**Protein content of the enriched plasma membrane fraction of human HEK293 cells [1-218 of 875]**

HEK293 is a human embryonic kidney-derived cell line. A fraction enriched for plasma membrane was prepared from the cells to concentrate cell-surface and transmembrane proteins for proteomic analysis.

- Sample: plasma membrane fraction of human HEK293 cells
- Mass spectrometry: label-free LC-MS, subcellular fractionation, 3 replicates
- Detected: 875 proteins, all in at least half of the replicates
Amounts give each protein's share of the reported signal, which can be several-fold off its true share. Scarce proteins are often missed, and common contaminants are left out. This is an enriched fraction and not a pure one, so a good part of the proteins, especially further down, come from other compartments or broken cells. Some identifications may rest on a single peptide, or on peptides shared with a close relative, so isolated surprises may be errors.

| rank | symbol | protein | share (%) |
| --- | --- | --- | --- |
| 1 | HSPA1B | Heat shock 70 kDa protein 1B | 4.2 |
| 2 | GAPDH | Glyceraldehyde-3-phosphate dehydrogenase | 3.6 |
| 3 | VIM | Vimentin | 3.2 |
| 4 | ALDOA | Fructose-bisphosphate aldolase A | 2.5 |
| 5 | YWHAE | 14-3-3 protein epsilon | 2.2 |
| 6 | EEF2 | Elongation factor 2 | 1.7 |
| 7 | HSPA8 | Heat shock cognate 71 kDa protein | 1.7 |
| 8 | SLC3A2 | Amino acid transporter heavy chain SLC3A2 | 1.5 |
| 9 | EZR | Ezrin | 1.2 |
| 10 | YWHAZ | 14-3-3 protein zeta/delta | 1.2 |
| 11 | EEF1A1 | Elongation factor 1-alpha 1 | 1.1 |
| 12 | PPIA | Peptidyl-prolyl cis-trans isomerase A | 1.1 |
| 13 | ANXA2 | Annexin A2 | 1.1 |
| 14 | SLC29A1 | Equilibrative nucleoside transporter 1 | 1.1 |
| 15 | CCT2 | T-complex protein 1 subunit beta | 1 |
| 16 | MYO1D | Unconventional myosin-Id | 1 |
| 17 | MYH10 | Myosin-10 | 0.92 |
| 18 | TLN1 | Talin-1 | 0.84 |
| 19 | TAGLN2 | Transgelin-2 | 0.77 |
| 20 | FLNA | Filamin-A | 0.76 |
| 21 | SLC1A5 | Neutral amino acid transporter B(0) | 0.75 |
| 22 | CLTC | Clathrin heavy chain 1 | 0.72 |
| 23 | GNAS | Guanine nucleotide-binding protein G(s) subunit alpha isoforms short | 0.71 |
| 24 | RPS5 | 40S ribosomal protein S5 | 0.7 |
| 25 | MDH2 | Malate dehydrogenase, mitochondrial | 0.68 |
| 26 | RPS10 | Small ribosomal subunit protein eS10 | 0.66 |
| 27 | IRS4 | Insulin receptor substrate 4 | 0.65 |
| 28 | VCP | Transitional endoplasmic reticulum ATPase | 0.61 |
| 29 | YWHAQ | 14-3-3 protein theta | 0.61 |
| 30 | ENO1 | Alpha-enolase | 0.61 |
| 31 | CKB | Creatine kinase B-type | 0.6 |
| 32 | MYL6 | Myosin light polypeptide 6 | 0.6 |
| 33 | PFN1 | Profilin-1 | 0.58 |
| 34 | CAD | CAD protein | 0.58 |
| 35 | PHGDH | D-3-phosphoglycerate dehydrogenase | 0.57 |
| 36 | RAB7A | Ras-related protein Rab-7a | 0.57 |
| 37 | YWHAH | 14-3-3 protein eta | 0.57 |
| 38 | TPI1 | Triosephosphate isomerase | 0.55 |
| 39 | PPP2R1A | Serine/threonine-protein phosphatase 2A 65 kDa regulatory subunit A alpha isoform | 0.55 |
| 40 | DYNC1H1 | Cytoplasmic dynein 1 heavy chain 1 | 0.54 |
| 41 | KPNB1 | Importin subunit beta-1 | 0.54 |
| 42 | RPSA | 40S ribosomal protein SA | 0.54 |
| 43 | RPS7 | Small ribosomal subunit protein eS7 | 0.54 |
| 44 | DDX3X | ATP-dependent RNA helicase DDX3X | 0.53 |
| 45 | CCT4 | T-complex protein 1 subunit delta | 0.52 |
| 46 | ACTN4 | Alpha-actinin-4 | 0.52 |
| 47 | IQGAP1 | Ras GTPase-activating-like protein IQGAP1 | 0.52 |
| 48 | CCT5 | T-complex protein 1 subunit epsilon | 0.52 |
| 49 | JUP | Junction plakoglobin | 0.51 |
| 50 | MYH9 | Myosin-9 | 0.5 |
| 51 | LDHB | L-lactate dehydrogenase B chain | 0.49 |
| 52 | FASN | Fatty acid synthase | 0.49 |
| 53 | SNTB2 | Beta-2-syntrophin | 0.47 |
| 54 | YWHAG | 14-3-3 protein gamma | 0.47 |
| 55 | CTNNA1 | Catenin alpha-1 | 0.46 |
| 56 | CCT7 | T-complex protein 1 subunit eta | 0.45 |
| 57 | EPB41L2 | Band 4.1-like protein 2 | 0.45 |
| 58 | PRDX2 | Peroxiredoxin-2 | 0.45 |
| 59 | SRSF11 | Serine/arginine-rich splicing factor 11 | 0.44 |
| 60 | RPS13 | Small ribosomal subunit protein uS15 | 0.43 |
| 61 | TCP1 | T-complex protein 1 subunit alpha | 0.43 |
| 62 | ATP5F1B | ATP synthase F(1) complex subunit beta, mitochondrial | 0.42 |
| 63 | RPLP1 | Large ribosomal subunit protein P1 | 0.42 |
| 64 | CD276 | CD276 antigen | 0.41 |
| 65 | RAN | GTP-binding nuclear protein Ran | 0.41 |
| 66 | EIF5A | Eukaryotic translation initiation factor 5A-1 | 0.4 |
| 67 | RPL6 | Large ribosomal subunit protein eL6 | 0.39 |
| 68 | CALR | Calreticulin | 0.38 |
| 69 | PDIA6 | Protein disulfide-isomerase A6 | 0.37 |
| 70 | CNP | 2',3'-cyclic-nucleotide 3'-phosphodiesterase | 0.37 |
| 71 | SCRIB | Protein scribble homolog | 0.36 |
| 72 | HSPD1 | 60 kDa heat shock protein, mitochondrial | 0.36 |
| 73 | MYO1C | Unconventional myosin-Ic | 0.36 |
| 74 | PLXNB2 | Plexin-B2 | 0.36 |
| 75 | RAB10 | Ras-related protein Rab-10 | 0.35 |
| 76 | SPTBN1 | Spectrin beta chain, non-erythrocytic 1 | 0.35 |
| 77 | A0A0A0MTS2 | Glucose-6-phosphate isomerase (EC 5.3.1.9) | 0.35 |
| 78 | XRCC6 | X-ray repair cross-complementing protein 6 | 0.34 |
| 79 | ITGB1 | Integrin beta-1 | 0.34 |
| 80 | CCT6A | T-complex protein 1 subunit zeta | 0.33 |
| 81 | GCN1 | Stalled ribosome sensor GCN1 | 0.32 |
| 82 | PAICS | Bifunctional phosphoribosylaminoimidazole carboxylase/phosphoribosylaminoimidazole succinocarboxamide synthetase | 0.31 |
| 83 | CDC42 | Cell division control protein 42 homolog | 0.31 |
| 84 | GDI2 | Rab GDP dissociation inhibitor beta | 0.31 |
| 85 | RPS2 | Small ribosomal subunit protein uS5 | 0.3 |
| 86 | TFRC | Transferrin receptor protein 1 | 0.3 |
| 87 | TKT | Transketolase | 0.3 |
| 88 | TPBG | Trophoblast glycoprotein | 0.29 |
| 89 | PKM | Pyruvate kinase PKM | 0.29 |
| 90 | PA2G4 | Proliferation-associated protein 2G4 | 0.29 |
| 91 | RACK1 | Small ribosomal subunit protein RACK1 | 0.29 |
| 92 | PRKDC | DNA-dependent protein kinase catalytic subunit | 0.28 |
| 93 | UBA1 | Ubiquitin-like modifier-activating enzyme 1 | 0.27 |
| 94 | FLOT1 | Flotillin-1 | 0.27 |
| 95 | HACD3 | Very-long-chain (3R)-3-hydroxyacyl-CoA dehydratase 3 | 0.27 |
| 96 | P4HB | Protein disulfide-isomerase | 0.27 |
| 97 | MTHFD1 | C-1-tetrahydrofolate synthase, cytoplasmic | 0.26 |
| 98 | ACTN1 | Alpha-actinin-1 | 0.25 |
| 99 | CAND1 | Cullin-associated NEDD8-dissociated protein 1 | 0.25 |
| 100 | FARP1 | FERM, ARHGEF and pleckstrin domain-containing protein 1 | 0.25 |
| 101 | PARK7 | Parkinson disease protein 7 | 0.23 |
| 102 | NME1-NME2 | Nucleoside diphosphate kinase (EC 2.7.4.6) | 0.23 |
| 103 | RPS16 | Small ribosomal subunit protein uS9 | 0.22 |
| 104 | CTNND1 | Catenin delta-1 | 0.22 |
| 105 | GANAB | Neutral alpha-glucosidase AB | 0.22 |
| 106 | ATP5F1A | ATP synthase F(1) complex subunit alpha, mitochondrial | 0.22 |
| 107 | A0A024R4M0 | 40S ribosomal protein S9 (Ribosomal protein S9, isoform CRA_a) | 0.22 |
| 108 | PGK1 | Phosphoglycerate kinase 1 | 0.22 |
| 109 | PTBP1 | Polypyrimidine tract-binding protein 1 | 0.21 |
| 110 | HSP90B1 | Endoplasmin | 0.21 |
| 111 | SEPTIN7 | Septin-7 | 0.21 |
| 112 | NPC1 | NPC intracellular cholesterol transporter 1 | 0.2 |
| 113 | SND1 | Staphylococcal nuclease domain-containing protein 1 | 0.2 |
| 114 | HSP90AB1 | Heat shock protein HSP 90-beta | 0.2 |
| 115 | ACTR1A | Alpha-centractin | 0.19 |
| 116 | RPS24 | 40S ribosomal protein S24 | 0.19 |
| 117 | RPN1 | Dolichyl-diphosphooligosaccharide--protein glycosyltransferase subunit 1 | 0.19 |
| 118 | DSG2 | Desmoglein-2 | 0.18 |
| 119 | ACLY | ATP-citrate synthase | 0.18 |
| 120 | KRT8 | Keratin, type II cytoskeletal 8 | 0.18 |
| 121 | ABCC4 | ATP-binding cassette sub-family C member 4 | 0.18 |
| 122 | PCBP1 | Poly(rC)-binding protein 1 | 0.18 |
| 123 | A0A0D9SF60 | Plakophilin-4 | 0.18 |
| 124 | HSD17B4 | Peroxisomal multifunctional enzyme type 2 | 0.17 |
| 125 | PRDX1 | Peroxiredoxin-1 | 0.17 |
| 126 | PLS3 | Plastin-3 | 0.17 |
| 127 | DHX9 | ATP-dependent RNA helicase A | 0.17 |
| 128 | ARHGDIA | Rho GDP-dissociation inhibitor 1 | 0.17 |
| 129 | EEF1G | Elongation factor 1-gamma | 0.16 |
| 130 | RHOA | Transforming protein RhoA | 0.16 |
| 131 | RPL3 | Large ribosomal subunit protein uL3 | 0.16 |
| 132 | EPRS1 | Bifunctional glutamate/proline--tRNA ligase | 0.16 |
| 133 | HNRNPK | Heterogeneous nuclear ribonucleoprotein K | 0.16 |
| 134 | PHB1 | Prohibitin 1 | 0.16 |
| 135 | UBE2D3 | Ubiquitin-conjugating enzyme E2 D3 | 0.16 |
| 136 | RPLP2 | Large ribosomal subunit protein P2 | 0.16 |
| 137 | AHNAK | Neuroblast differentiation-associated protein AHNAK | 0.15 |
| 138 | ARPC3 | Actin-related protein 2/3 complex subunit 3 | 0.15 |
| 139 | AP2B1 | AP-2 complex subunit beta | 0.15 |
| 140 | CAPZB | Capping protein (Actin filament) muscle Z-line, beta, isoform CRA_d (F-actin-capping protein subunit beta) | 0.15 |
| 141 | TXNDC5 | Thioredoxin domain-containing protein 5 | 0.15 |
| 142 | GARS1 | Glycine--tRNA ligase | 0.14 |
| 143 | LAMP2 | Lysosome-associated membrane glycoprotein 2 | 0.14 |
| 144 | AARS1 | Alanine--tRNA ligase, cytoplasmic | 0.14 |
| 145 | DDX1 | ATP-dependent RNA helicase DDX1 | 0.14 |
| 146 | RPL23 | Large ribosomal subunit protein uL14 | 0.14 |
| 147 | PSMA2 | Proteasome subunit alpha type (EC 3.4.25.1) | 0.14 |
| 148 | RPS17 | Small ribosomal subunit protein eS17 | 0.13 |
| 149 | DRG1 | Developmentally-regulated GTP-binding protein 1 | 0.13 |
| 150 | ITGA5 | Integrin alpha-5 | 0.13 |
| 151 | HSPA4 | Heat shock 70 kDa protein 4 | 0.13 |
| 152 | GNAI2 | Guanine nucleotide-binding protein G(i) subunit alpha-2 | 0.13 |
| 153 | PHB2 | Prohibitin-2 | 0.13 |
| 154 | RUVBL1 | RuvB-like 1 | 0.13 |
| 155 | NPEPPS | Puromycin-sensitive aminopeptidase | 0.13 |
| 156 | ARF1 | ADP-ribosylation factor 1 | 0.12 |
| 157 | RPS8 | Small ribosomal subunit protein eS8 | 0.12 |
| 158 | RO60 | RNA-binding protein RO60 | 0.12 |
| 159 | RPS27A | Ubiquitin-ribosomal protein eS31 fusion protein | 0.12 |
| 160 | CCT8 | T-complex protein 1 subunit theta | 0.12 |
| 161 | ESYT1 | Extended synaptotagmin-1 | 0.12 |
| 162 | VCL | Vinculin | 0.12 |
| 163 | YWHAB | 14-3-3 protein beta/alpha | 0.12 |
| 164 | CPNE3 | Copine-3 | 0.12 |
| 165 | RPS28 | Small ribosomal subunit protein eS28 | 0.12 |
| 166 | VAMP7 | Vesicle-associated membrane protein 7 | 0.12 |
| 167 | SEC22B | Vesicle-trafficking protein SEC22b | 0.12 |
| 168 | PDIA3 | Protein disulfide-isomerase A3 | 0.12 |
| 169 | LDHA | L-lactate dehydrogenase A chain | 0.12 |
| 170 | ETF1 | Eukaryotic peptide chain release factor subunit 1 | 0.11 |
| 171 | PKP2 | Plakophilin-2 | 0.11 |
| 172 | LAMTOR2 | Ragulator complex protein LAMTOR2 | 0.11 |
| 173 | H0Y7L2 | Dedicator of cytokinesis protein 7 | 0.11 |
| 174 | SHMT2 | Serine hydroxymethyltransferase, mitochondrial | 0.11 |
| 175 | MSN | Moesin | 0.11 |
| 176 | WDR1 | WD repeat-containing protein 1 | 0.11 |
| 177 | RPN2 | Dolichyl-diphosphooligosaccharide--protein glycosyltransferase subunit 2 | 0.11 |
| 178 | XRCC5 | X-ray repair cross-complementing protein 5 | 0.11 |
| 179 | SOD1 | Superoxide dismutase [Cu-Zn] | 0.11 |
| 180 | RPL15 | Large ribosomal subunit protein eL15 | 0.11 |
| 181 | STOML2 | Stomatin-like protein 2, mitochondrial | 0.1 |
| 182 | HNRNPM | Heterogeneous nuclear ribonucleoprotein M | 0.1 |
| 183 | ATP1A1 | Sodium/potassium-transporting ATPase subunit alpha-1 | 0.1 |
| 184 | RPL17 | 60S ribosomal protein L17 | 0.1 |
| 185 | CYRIB | CYFIP-related Rac1 interactor B | 0.1 |
| 186 | MYL12A | Myosin regulatory light chain 12A (Myosin regulatory light chain MRCL3, isoform CRA_b) | 0.1 |
| 187 | RPL24 | Large ribosomal subunit protein eL24 | 0.1 |
| 188 | GNB1 | Guanine nucleotide-binding protein G(I)/G(S)/G(T) subunit beta-1 | 0.1 |
| 189 | ANXA6 | Annexin A6 | 0.1 |
| 190 | HUWE1 | E3 ubiquitin-protein ligase HUWE1 | 0.1 |
| 191 | PKN2 | Serine/threonine-protein kinase N2 | 0.1 |
| 192 | LYPLA1 | Acyl-protein thioesterase 1 | 0.1 |
| 193 | EFNB1 | Ephrin-B1 | 0.096 |
| 194 | J3KN10 | Phosphatidylinositol 4-kinase alpha | 0.096 |
| 195 | SFXN1 | Sideroflexin-1 | 0.092 |
| 196 | ATIC | Bifunctional purine biosynthesis protein ATIC | 0.092 |
| 197 | NCL | Nucleolin | 0.09 |
| 198 | DDT | D-dopachrome decarboxylase | 0.09 |
| 199 | PSAT1 | Phosphoserine aminotransferase | 0.089 |
| 200 | DNM1L | Dynamin-1-like protein | 0.088 |
| 201 | CYFIP1 | Cytoplasmic FMR1-interacting protein 1 | 0.088 |
| 202 | AIFM1 | Apoptosis-inducing factor 1, mitochondrial | 0.087 |
| 203 | PEPD | Xaa-Pro dipeptidase | 0.086 |
| 204 | ANXA4 | Annexin | 0.086 |
| 205 | UTRN | Utrophin | 0.086 |
| 206 | KIF5B | Kinesin-1 heavy chain | 0.084 |
| 207 | PSMA4 | Proteasome subunit alpha type-4 | 0.084 |
| 208 | RPLP0 | Large ribosomal subunit protein uL10 | 0.083 |
| 209 | IPO9 | Importin-9 | 0.083 |
| 210 | SCYL2 | SCY1-like protein 2 | 0.082 |
| 211 | ISYNA1 | Inositol-3-phosphate synthase 1 | 0.081 |
| 212 | PTK7 | Inactive tyrosine-protein kinase 7 | 0.081 |
| 213 | DDOST | Dolichyl-diphosphooligosaccharide--protein glycosyltransferase 48 kDa subunit (Oligosaccharyl transferase 48 kDa subunit) | 0.081 |
| 214 | FLNB | Filamin-B | 0.08 |
| 215 | ACOT7 | Cytosolic acyl coenzyme A thioester hydrolase | 0.079 |
| 216 | LYN | Tyrosine-protein kinase Lyn | 0.079 |
| 217 | IMPDH2 | Inosine-5'-monophosphate dehydrogenase 2 | 0.078 |
| 218 | APRT | Adenine phosphoribosyltransferase | 0.077 |

Surface transporters (SLC3A2, SLC1A5, the nucleoside transporter SLC29A1) rank high, together with membrane–cytoskeleton linkers such as ezrin, annexin A2, talin, filamin and non-muscle myosins. Abundant cytosolic proteins like GAPDH, HSP70 and 14-3-3 proteins are still near the top, so the enrichment is partial.